**gudD Glucarate dehydratase, Escherichia coli**

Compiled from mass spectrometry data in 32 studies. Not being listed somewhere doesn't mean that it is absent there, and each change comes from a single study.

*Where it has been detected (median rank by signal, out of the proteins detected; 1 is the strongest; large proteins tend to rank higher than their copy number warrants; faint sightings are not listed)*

- bdelloplasts (Escherichia coli with Bdellovibrio bacteriovorus) [rank 340 of 670 (1 study)]
- cultured cells [rank 1000 of 2000 (25 studies, middle half 770 to 1200)]
- biofilm [rank 1300 of 2400 (1 study)]
- cultured cells (Escherichia coli with Escherichia phage hildybeyeler) [rank 1400 of 2400 (1 study)]
- cultured cells (Escherichia coli with Escherichia virus T7) [rank 1800 of 2700 (1 study)]

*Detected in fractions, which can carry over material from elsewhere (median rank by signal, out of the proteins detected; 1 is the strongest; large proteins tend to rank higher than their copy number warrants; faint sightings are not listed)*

- cultured cells, soluble high molecular weight fraction [rank 510 of 1800 (1 study)]

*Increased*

- nitroxoline-resistant mutant M1 vs wild type — Escherichia coli ATCC 25922 grown to early stationary phase in Mueller-Hinton broth — 3.6-fold (n=4)
- nitroxoline-resistant mutant M10 vs wild type — Escherichia coli ATCC 25922 grown to early stationary phase in Mueller-Hinton broth — 1.7-fold (n=4)
- Resc4 expression vs natural metC expression — soluble fraction of E. coli delta metC cells grown in minimal medium to stationary phase — 1.6-fold (n=3)
- EPEC-0 infection (2 h) vs uninfected — human SNU-C5 colorectal cancer cells — 4-fold (n=2)
- EPEC-1 infection (2 h) vs uninfected — human SNU-C5 colorectal cancer cells — 18-fold (n=2)
- EPEC-2 infection (2 h) vs uninfected — human SNU-C5 colorectal cancer cells — 16-fold (n=2)
- EPEC-1 TirAA infection (2 h) vs uninfected — human SNU-C5 colorectal cancer cells — 21-fold (n=2)

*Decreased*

- aerobic vs anaerobic growth, wild type — uropathogenic Escherichia coli CFT073 cells grown in MOPS glucose minimal medium — 2.6-fold (n=3)
- aerobic vs anaerobic growth, wild type — Escherichia coli K-12 MG1655 cells grown in MOPS glucose minimal medium — 1.6-fold (n=3)
- 90 min outgrowth vs stationary phase (0 min) — Escherichia coli K-12 cells growing in LB — 11-fold (n=2)
- miaA deletion vs wild type — extraintestinal pathogenic Escherichia coli strain UTI89 grown in LB to mid-log phase — 1.5-fold (n=3)
- nitroxoline-resistant mutant M7 vs wild type — Escherichia coli ATCC 25922 grown to early stationary phase in Mueller-Hinton broth — 1.5-fold (n=4)
- corramycin (0.125x MIC) vs DMSO — Escherichia coli ATCC 25922 cells grown in LB to early stationary phase — 1.9-fold (n=4)
- tolC ybjP double deletion vs wild type, exponential phase — Escherichia coli BW25113 cells grown in Mueller Hinton broth, exponential phase — 2-fold (n=3)